Emerald ash borer gallery tissue versus neighbouring phloem in green ash (Fraxinus pennsylvanica), positive ion mode

Each of several infested green ash trees in a natural area in Ithaca, New York, gave two phloem samples. One was tissue from an active emerald ash borer larval gallery, and the other was undamaged-looking phloem next to it. Pairing the samples within each tree limits differences between individuals. Emerald ash borer is an invasive beetle whose larvae feed in ash phloem, and susceptible North American ash species usually die after infestation.

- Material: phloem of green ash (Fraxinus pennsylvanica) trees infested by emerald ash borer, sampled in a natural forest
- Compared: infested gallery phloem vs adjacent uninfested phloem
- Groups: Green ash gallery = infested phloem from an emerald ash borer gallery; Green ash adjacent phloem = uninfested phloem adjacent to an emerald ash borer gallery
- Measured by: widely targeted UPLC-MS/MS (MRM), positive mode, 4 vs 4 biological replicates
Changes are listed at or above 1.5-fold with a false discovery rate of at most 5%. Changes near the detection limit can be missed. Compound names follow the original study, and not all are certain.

Of 791 compounds tested, 7 were higher and 1 lower in “Green ash gallery” than in “Green ash adjacent phloem”.

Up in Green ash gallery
- Elaeocarpucin A (tentative)	30-fold
- Maniladione	29-fold
- 4-Guanidinovaleric acid	18-fold
- Serratagenic acid (tentative)	17-fold
- Dihydropyrocurzerenone	14-fold

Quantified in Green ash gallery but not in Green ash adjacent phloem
- 11-O-Syringoylbergenin	4/4 replicates
- (1-Acetyl-5-methoxyindolin-2-yl)acetonitrile	4/4 replicates

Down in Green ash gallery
- Evofolin B glucoside	4.8-fold

Several of the compounds that rise in gallery tissue are terpenoids, such as the triterpenoid serratagenic acid and the sesquiterpenoid dihydropyrocurzerenone. The neolignan glycoside evofolin B glucoside falls. Gallery tissue can contain larval frass and the microbes that live in it, so not every increase has to come from the tree.